Candida albicans orf19.13683 (Aldedh domain-containing protein) [A0A1D8PSW6]

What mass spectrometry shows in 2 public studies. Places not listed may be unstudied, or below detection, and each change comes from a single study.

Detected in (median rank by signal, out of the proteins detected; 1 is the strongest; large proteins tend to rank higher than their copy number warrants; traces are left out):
• cultured cells — rank 1200 of 3300 (1 study)
• bone marrow-derived macrophages (Mus musculus with Candida albicans) — rank 6000 of 9300 (1 study)

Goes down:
• Candida albicans SC5314 cells | YNB-NAG vs YNB minimal medium | 2.2× (n=4)
• Candida albicans SC5314 cells | Lee medium vs YNB minimal medium | 2.6× (n=4)